Title: Liver proteins of LDLR-knockout versus wild-type mice without treatment

Perfused livers from untreated mice lacking the low-density lipoprotein receptor were compared with livers from untreated wild-type mice. The LDL receptor takes up apoB- and apoE-containing lipoproteins from the blood, so its loss raises circulating LDL. Proteins were measured by label-free DIA mass spectrometry.

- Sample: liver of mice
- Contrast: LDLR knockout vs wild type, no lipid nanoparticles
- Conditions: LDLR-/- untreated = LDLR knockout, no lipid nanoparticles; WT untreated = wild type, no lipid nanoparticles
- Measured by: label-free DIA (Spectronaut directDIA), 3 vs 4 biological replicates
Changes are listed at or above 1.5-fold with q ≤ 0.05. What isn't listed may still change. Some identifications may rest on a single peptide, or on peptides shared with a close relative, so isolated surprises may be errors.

Of 2919 proteins compared, 3 were higher and 1 lower in “LDLR-/- untreated” than in “WT untreated”.

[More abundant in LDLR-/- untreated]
symbol	name	factor	same direction in
Apoe	Apolipoprotein E	2.3×	3/3
Apob	Apolipoprotein B-100	2×	3/3
Ide	Insulin-degrading enzyme	1.9×	3/3

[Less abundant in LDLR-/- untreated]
symbol	protein	factor	same direction in
Thrap3	Thyroid hormone receptor-associated protein 3	4.4×	3/3

Apolipoproteins B-100 and E are higher in the knockout liver, which fits the lipoproteins that carry them building up when the receptor is missing.